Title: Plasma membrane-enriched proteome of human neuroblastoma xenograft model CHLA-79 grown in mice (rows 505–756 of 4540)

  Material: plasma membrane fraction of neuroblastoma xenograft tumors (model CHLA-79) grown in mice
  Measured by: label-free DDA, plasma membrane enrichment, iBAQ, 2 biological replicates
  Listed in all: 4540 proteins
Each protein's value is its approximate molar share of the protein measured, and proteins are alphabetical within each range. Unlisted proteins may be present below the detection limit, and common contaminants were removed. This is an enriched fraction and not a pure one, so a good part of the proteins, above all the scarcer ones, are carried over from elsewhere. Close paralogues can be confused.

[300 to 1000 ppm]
Symbol	Protein name	Known location
ABCC1	Multidrug resistance-associated protein 1	cell membrane and basolateral cell membrane
ABHD12	Lysophosphatidylserine lipase ABHD12	endoplasmic reticulum
ACTR1A	Alpha-centractin	cytoplasm and cytoskeleton
ADH5	Alcohol dehydrogenase class-3	cytoplasm
AGK	Acylglycerol kinase, mitochondrial	mitochondrion
AGPS	Alkyldihydroxyacetonephosphate synthase, peroxisomal	peroxisome
AHSA1	Activator of 90 kDa heat shock protein ATPase homolog 1	cytoplasm and cytosol
ALG2	Alpha-1,3/1,6-mannosyltransferase ALG2	endoplasmic reticulum
ARL6IP1	ADP-ribosylation factor-like protein 6-interacting protein 1	endomembrane system and endoplasmic reticulum
ARPC4	Actin-related protein 2/3 complex subunit 4	cytoplasm and cytoskeleton
ATP2B3	Plasma membrane calcium-transporting ATPase 3	cell membrane and presynaptic cell membrane
ATP6AP1	V-type proton ATPase subunit S1	endoplasmic reticulum and cytoplasmic vesicle
ATP6V0C	V-type proton ATPase 16 kDa proteolipid subunit c	cytoplasmic vesicle and clathrin-coated vesicle membrane
BANF1	Barrier-to-autointegration factor	nucleus and chromosome
BASP1	Brain acid soluble protein 1	cell membrane and cell projection
BET1	BET1 homolog	endoplasmic reticulum and Golgi
CACNA2D1	Voltage-dependent calcium channel subunit alpha-2/delta-1	membrane and cell membrane
CACNA2D2	Voltage-dependent calcium channel subunit alpha-2/delta-2	membrane
CAPZA1	F-actin-capping protein subunit alpha-1	cytoplasm and cytoskeleton
CASK	Peripheral plasma membrane protein CASK	nucleus and cytoplasm
CCDC47	PAT complex subunit CCDC47	endoplasmic reticulum and rough endoplasmic reticulum membrane
CD47	Leukocyte surface antigen CD47	cell membrane
CHMP5	Charged multivesicular body protein 5	cytoplasm and cytosol
CNPY3	Protein canopy homolog 3	endoplasmic reticulum
CSE1L	Exportin-2	cytoplasm and nucleus
DBN1	Drebrin	cytoplasm and cell projection
DCAKD	Dephospho-CoA kinase domain-containing protein	
DIABLO	Diablo IAP-binding mitochondrial protein	mitochondrion and cytoplasm
DYNLL2	Dynein light chain 2, cytoplasmic	cytoplasm and cytoskeleton
DYNLRB1	Dynein light chain roadblock-type 1	cytoplasm and cytoskeleton
EIF1	Eukaryotic translation initiation factor 1	cytoplasm
EIF5A/EIF5AL1	Eukaryotic translation initiation factor 5A-1	cytoplasm and nucleus
EMC2	ER membrane protein complex subunit 2	endoplasmic reticulum
EMC3	ER membrane protein complex subunit 3	endoplasmic reticulum
ENO2	Gamma-enolase	cytoplasm and cell membrane
FARP1	FERM, ARHGEF and pleckstrin domain-containing protein 1	cell membrane and synapse
FSCN1	Fascin	cytoplasm and cytosol
GLO1	Lactoylglutathione lyase	
GNG5	Guanine nucleotide-binding protein G(I)/G(S)/G(O) subunit gamma-5	cell membrane
GNPDA1	Glucosamine-6-phosphate deaminase 1	cytoplasm
GOLGA7	Golgin subfamily A member 7	Golgi
GOLM2	Protein GOLM2	membrane
H1-2	Histone H1.2	nucleus and chromosome
H1-4	Histone H1.4	nucleus and chromosome
H2BC14/H2BC15/H2BC9/…	Histone H2B type 1-M	nucleus and chromosome
HADHA	Trifunctional enzyme subunit alpha, mitochondrial	mitochondrion
HMGB2	High mobility group protein B2	nucleus and chromosome
HNRNPA1/HNRNPA1L2	Heterogeneous nuclear ribonucleoprotein A1	nucleus and cytoplasm
HS2ST1	Heparan sulfate 2-O-sulfotransferase 1	Golgi
HSPA4	Heat shock 70 kDa protein 4	cytoplasm
HSPA6/HSPA7	Heat shock 70 kDa protein 6	
HSPB1	Heat shock protein beta-1	cytoplasm and nucleus
HSPH1	Heat shock protein 105 kDa	cytoplasm
L1CAM	Neural cell adhesion molecule L1	cell membrane and cell projection
LAMP1	Lysosome-associated membrane glycoprotein 1	lysosome and endosome membrane
LAMTOR2	Ragulator complex protein LAMTOR2	late endosome membrane and lysosome
LCP1	Plastin-2	cytoplasm and cytoskeleton
MAGEA10	Melanoma-associated antigen 10	nucleus
MEAK7	MTOR-associated protein MEAK7	membrane and cytoplasm
MEST	Mesoderm-specific transcript homolog protein	endoplasmic reticulum
MLEC	Malectin	endoplasmic reticulum
MOGS	Mannosyl-oligosaccharide glucosidase	endoplasmic reticulum
MRPL12	Large ribosomal subunit protein bL12m	mitochondrion
MT-CO2	Cytochrome c oxidase subunit 2	mitochondrion
NAMPT	Nicotinamide phosphoribosyltransferase	nucleus and cytoplasm
NAT14	Probable N-acetyltransferase 14	membrane
NDUFB1	NADH dehydrogenase [ubiquinone] 1 beta subcomplex subunit 1	mitochondrion
NDUFB4	NADH dehydrogenase [ubiquinone] 1 beta subcomplex subunit 4	mitochondrion
NDUFS2	NADH dehydrogenase [ubiquinone] iron-sulfur protein 2, mitochondrial	mitochondrion
NDUFV1	NADH dehydrogenase [ubiquinone] flavoprotein 1, mitochondrial	mitochondrion
NDUFV2	NADH dehydrogenase [ubiquinone] flavoprotein 2, mitochondrial	mitochondrion
NPDC1	Neural proliferation differentiation and control protein 1	membrane
OTUB1	Ubiquitin thioesterase OTUB1	cytoplasm
PAGE5	P antigen family member 5	
PCBP2	Poly(rC)-binding protein 2	nucleus and cytoplasm
PCNA	Proliferating cell nuclear antigen	nucleus
PFDN5	Prefoldin subunit 5	nucleus and cytoplasm
PFKM	ATP-dependent 6-phosphofructokinase, muscle type	cytoplasm
PFKP	ATP-dependent 6-phosphofructokinase, platelet type	cytoplasm
PGD	6-phosphogluconate dehydrogenase, decarboxylating	cytoplasm
PREB	Guanine nucleotide-exchange factor SEC12	endoplasmic reticulum and nucleus
PRPF19	Pre-mRNA-processing factor 19	nucleus and nucleoplasm
PSAP	Prosaposin	lysosome and secreted
PSMA4	Proteasome subunit alpha type-4	cytoplasm and nucleus
PSMA6	Proteasome subunit alpha type-6	cytoplasm and nucleus
PSMB4	Proteasome subunit beta type-4	cytoplasm and nucleus
PTPN1	Tyrosine-protein phosphatase non-receptor type 1	endoplasmic reticulum
PTTG1IP	Pituitary tumor-transforming gene 1 protein-interacting protein	membrane and cytoplasm
QSOX2	Sulfhydryl oxidase 2	membrane and secreted
RAB6A	Ras-related protein Rab-6A	Golgi and cytoplasmic vesicle
RHOT2	Mitochondrial Rho GTPase 2	mitochondrion
ROMO1	Reactive oxygen species modulator 1	mitochondrion
RPL32	Large ribosomal subunit protein eL32	cytoplasm
RPL6	Large ribosomal subunit protein eL6	cytoplasm and cytosol
RPS10/RPS10P5	Small ribosomal subunit protein eS10	cytoplasm and nucleus
RPS15A	Small ribosomal subunit protein uS8	cytoplasm and nucleus
RPS24	Small ribosomal subunit protein eS24	cytoplasm and nucleus
RPS3	Small ribosomal subunit protein uS3	cytoplasm and nucleus
RUVBL2	RuvB-like 2	nucleus and nucleoplasm
SAMM50	Sorting and assembly machinery component 50 homolog	mitochondrion and cytoplasm
SCAMP4	Secretory carrier-associated membrane protein 4	membrane
SCFD1	Sec1 family domain-containing protein 1	cytoplasm and endoplasmic reticulum
SDHA	Succinate dehydrogenase [ubiquinone] flavoprotein subunit, mitochondrial	mitochondrion
SEC11C	Signal peptidase complex catalytic subunit SEC11C	endoplasmic reticulum
SEC63	Translocation protein SEC63 homolog	endoplasmic reticulum
SEPTIN7	Septin-7	cytoplasm and chromosome
SLC1A4	Neutral amino acid transporter A	membrane and melanosome
SLC1A5	Neutral amino acid transporter B(0)	cell membrane and melanosome
SLC35E1	Solute carrier family 35 member E1	membrane
STIP1	Stress-induced-phosphoprotein 1	cytoplasm and nucleus
STX2	Syntaxin-2	membrane
SYNJ2BP	Synaptojanin-2-binding protein	mitochondrion
TIMM50	Mitochondrial import inner membrane translocase subunit TIM50	mitochondrion and nucleus
TM9SF1	Transmembrane 9 superfamily member 1	lysosome and cytoplasmic vesicle
TMEM258	Dolichyl-diphosphooligosaccharide--protein glycosyltransferase subunit TMEM258	membrane and endoplasmic reticulum
TOMM20	Mitochondrial import receptor subunit TOM20 homolog	mitochondrion
UFSP2	Ufm1-specific protease 2	endoplasmic reticulum and cytoplasm
UGGT1	UDP-glucose:glycoprotein glucosyltransferase 1	endoplasmic reticulum
UQCRB	Cytochrome b-c1 complex subunit 7	mitochondrion
YIF1B	Protein YIF1B	endoplasmic reticulum and Golgi

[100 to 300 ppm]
Gene name	Name	Known location
ABHD17B	Alpha/beta hydrolase domain-containing protein 17B	cell membrane and recycling endosome membrane
ACTR2	Actin-related protein 2	cytoplasm and cytoskeleton
ADAM10	Disintegrin and metalloproteinase domain-containing protein 10	cell membrane and Golgi
AGPAT1	1-acyl-sn-glycerol-3-phosphate acyltransferase alpha	endoplasmic reticulum
ALDOC	Fructose-bisphosphate aldolase C	
ALG1	Chitobiosyldiphosphodolichol beta-mannosyltransferase	endoplasmic reticulum
ANO6	Anoctamin-6	cell membrane
ANXA1	Annexin A1	nucleus and cytoplasm
ANXA7	Annexin A7	
AP2A2	AP-2 complex subunit alpha-2	cell membrane and membrane
APH1A	Gamma-secretase subunit APH-1A	endoplasmic reticulum and Golgi
ARFRP1	ADP-ribosylation factor-related protein 1	Golgi
ATAD1	Outer mitochondrial transmembrane helix translocase	mitochondrion and peroxisome
ATP5PB	ATP synthase peripheral stalk subunit b, mitochondrial	mitochondrion
ATXN10	Ataxin-10	cytoplasm and perinuclear region
BRI3BP	BRI3-binding protein	mitochondrion
C12orf57	Protein C10	cytoplasm
CACYBP	Calcyclin-binding protein	nucleus and cytoplasm
CADM1	Cell adhesion molecule 1	cell membrane and synapse
CAP1	Adenylyl cyclase-associated protein 1	cell membrane
CAPN5	Calpain-5	
CAV1	Caveolin-1	Golgi and cell membrane
CD9	CD9 antigen	cell membrane and membrane
CDIPT	CDP-diacylglycerol--inositol 3-phosphatidyltransferase	endoplasmic reticulum and cell membrane
CDS2	Phosphatidate cytidylyltransferase 2	endoplasmic reticulum
CHCHD3	MICOS complex subunit MIC19	mitochondrion and cytoplasm
CHID1	Chitinase domain-containing protein 1	secreted and lysosome
CIAO2B	Cytosolic iron-sulfur assembly component 2B	nucleus and cytoplasm
CISD1	CDGSH iron-sulfur domain-containing protein 1	mitochondrion
CLIC1	Chloride intracellular channel protein 1	nucleus and cytoplasm
COPS6	COP9 signalosome complex subunit 6	nucleus and cytoplasm
COX6A1	Cytochrome c oxidase subunit 6A1, mitochondrial	mitochondrion
CRIP2	Cysteine-rich protein 2	
CTSD	Cathepsin D	lysosome and melanosome
CYB5A	Cytochrome b5	endoplasmic reticulum and microsome membrane
CYBC1	Cytochrome b-245 chaperone 1	endoplasmic reticulum
CYC1	Cytochrome c1, heme protein, mitochondrial	mitochondrion
DR1	Protein Dr1	nucleus
DYNC1H1	Cytoplasmic dynein 1 heavy chain 1	cytoplasm and cytoskeleton
DYNC1I2	Cytoplasmic dynein 1 intermediate chain 2	cytoplasm and cytoskeleton
EEF1G	Elongation factor 1-gamma	
EIF3F	Eukaryotic translation initiation factor 3 subunit F	cytoplasm
ELMOD2	ELMO domain-containing protein 2	
ERO1A	ERO1-like protein alpha	endoplasmic reticulum and Golgi
FABP5	Fatty acid-binding protein 5	cytoplasm and nucleus
FAM3C	Protein FAM3C	secreted and cytoplasmic vesicle
FNDC3A	Fibronectin type-III domain-containing protein 3A	Golgi
GPC6	Glypican-6	cell membrane and secreted
HARS1	Histidine--tRNA ligase, cytoplasmic	cytoplasm
HMOX2	Heme oxygenase 2	microsome membrane and endoplasmic reticulum
HNRNPH1	Heterogeneous nuclear ribonucleoprotein H	nucleus and nucleoplasm
HNRNPU	Heterogeneous nuclear ribonucleoprotein U	nucleus and chromosome
HPCAL1	Hippocalcin-like protein 1	membrane
ILF2	Interleukin enhancer-binding factor 2	nucleus and nucleolus
KRTCAP2	Dolichyl-diphosphooligosaccharide--protein glycosyltransferase subunit KCP2	endoplasmic reticulum
LIN7A	Protein lin-7 homolog A	cell membrane and basolateral cell membrane
LRRC57	Leucine-rich repeat-containing protein 57	membrane
LRRC8A	Volume-regulated anion channel subunit LRRC8A	cell membrane and lysosome
M6PR	Cation-dependent mannose-6-phosphate receptor	lysosome
MACROH2A1	Core histone macro-H2A.1	nucleus and chromosome
MAGED2	Melanoma-associated antigen D2	
MBLAC2	Acyl-coenzyme A thioesterase MBLAC2	endoplasmic reticulum and cell membrane
MIF	Macrophage migration inhibitory factor	secreted and cytoplasm
MT-ATP8	ATP synthase F(0) complex subunit 8	mitochondrion
MTDH	Protein LYRIC	endoplasmic reticulum and nucleus
NAP1L4	Nucleosome assembly protein 1-like 4	nucleus and cytoplasm
NDRG3	Protein NDRG3	
NDUFA12	NADH dehydrogenase [ubiquinone] 1 alpha subcomplex subunit 12	mitochondrion
NDUFA2	NADH dehydrogenase [ubiquinone] 1 alpha subcomplex subunit 2	mitochondrion
NDUFS5	NADH dehydrogenase [ubiquinone] iron-sulfur protein 5	mitochondrion
NEDD8	Ubiquitin-like protein NEDD8	nucleus
NUP62	Nuclear pore glycoprotein p62	nucleus and nuclear pore complex
OCIAD1	OCIA domain-containing protein 1	endosome
PACC1	Proton-activated chloride channel	cell membrane
PAGE2/PAGE2B	P antigen family member 2	
PANX1	Pannexin-1	cell membrane and endoplasmic reticulum
PCSK2	Neuroendocrine convertase 2	cytoplasmic vesicle and secretory vesicle
PI4K2A	Phosphatidylinositol 4-kinase type 2-alpha	Golgi and membrane raft
PIGU	GPI-anchor transamidase component PIGU	endoplasmic reticulum
PIN1	Peptidyl-prolyl cis-trans isomerase NIMA-interacting 1	nucleus and cytoplasm
PIP4P1	Type 1 phosphatidylinositol 4,5-bisphosphate 4-phosphatase	late endosome membrane and lysosome
PLXNB2	Plexin-B2	cell membrane
PNP	Purine nucleoside phosphorylase	cytoplasm
PPP2CA	Serine/threonine-protein phosphatase 2A catalytic subunit alpha isoform	cytoplasm and nucleus
PSMC4	26S proteasome regulatory subunit 6B	cytoplasm and nucleus
PSMD7	26S proteasome non-ATPase regulatory subunit 7	
RAB1B	Ras-related protein Rab-1B	cytoplasm and membrane
RAB21	Ras-related protein Rab-21	endoplasmic reticulum and Golgi
RANGAP1	Ran GTPase-activating protein 1	cytoplasm and nucleus
RBP1	Retinol-binding protein 1	cytoplasm and lipid droplet
REEP5	Receptor expression-enhancing protein 5	endoplasmic reticulum and sarcoplasmic reticulum membrane
RER1	Protein RER1	Golgi
RHOB	Rho-related GTP-binding protein RhoB	late endosome membrane and cell membrane
RPL18A	Large ribosomal subunit protein eL20	cytoplasm
RPL22L1	Ribosomal protein eL22-like	
RPL7	Large ribosomal subunit protein uL30	cytoplasm
RPS14	Small ribosomal subunit protein uS11	cytoplasm and nucleus
RPS16	Small ribosomal subunit protein uS9	cytoplasm and nucleus
RPS19	Small ribosomal subunit protein eS19	cytoplasm and nucleus
RPS26/RPS26P11	Small ribosomal subunit protein eS26	cytoplasm and cytosol
RPS27	Small ribosomal subunit protein eS27	cytoplasm and nucleus
RPS4X	Small ribosomal subunit protein eS4, X isoform	cytoplasm and nucleus
RPS9	Small ribosomal subunit protein uS4	cytoplasm and nucleus
SCCPDH	Saccharopine dehydrogenase-like oxidoreductase	
SDC1	Syndecan-1	membrane and secreted
SEC23B	Protein transport protein Sec23B	cytoplasmic vesicle and copii-coated vesicle membrane
SEPTIN6	Septin-6	cytoplasm and cytoskeleton
SEZ6L2	Seizure 6-like protein 2	cell membrane and endoplasmic reticulum
SFT2D3	Vesicle transport protein SFT2C	membrane
SGPL1	Sphingosine-1-phosphate lyase 1	endoplasmic reticulum
SKP1	S-phase kinase-associated protein 1	
SLC18A3	Vesicular acetylcholine transporter	cytoplasmic vesicle and secretory vesicle
SLC25A10	Mitochondrial dicarboxylate carrier	mitochondrion
SLC25A5	ADP/ATP translocase 2	mitochondrion and membrane
SPNS1	Protein spinster homolog 1	lysosome and mitochondrion
SSB	Lupus La protein	nucleus
SSR1	Translocon-associated protein subunit alpha	endoplasmic reticulum
STT3A	Dolichyl-diphosphooligosaccharide--protein glycosyltransferase subunit STT3A	endoplasmic reticulum
STX4	Syntaxin-4	cell membrane and cell projection
TFRC	Transferrin receptor protein 1	cell membrane and melanosome
TMEM109	Voltage-gated monoatomic cation channel TMEM109	nucleus and endoplasmic reticulum
TMEM127	Transmembrane protein 127	cell membrane and cytoplasm
TMEM9	Proton-transporting V-type ATPase complex assembly regulator TMEM9	lysosome and late endosome membrane
TMEM97	Sigma intracellular receptor 2	rough endoplasmic reticulum membrane and nucleus
TMX1	Thioredoxin-related transmembrane protein 1	endoplasmic reticulum and mitochondrion
TPD52L2	Tumor protein D54	
TPM3	Tropomyosin alpha-3 chain	cytoplasm and cytoskeleton
TPT1	Translationally-controlled tumor protein	cytoplasm
TRIM28	Transcription intermediary factor 1-beta	nucleus
UBA2	SUMO-activating enzyme subunit 2	cytoplasm and nucleus
UBQLN1	Ubiquilin-1	cytoplasm and nucleus
UQCRFS1/UQCRFS1P1	Cytochrome b-c1 complex subunit Rieske, mitochondrial	mitochondrion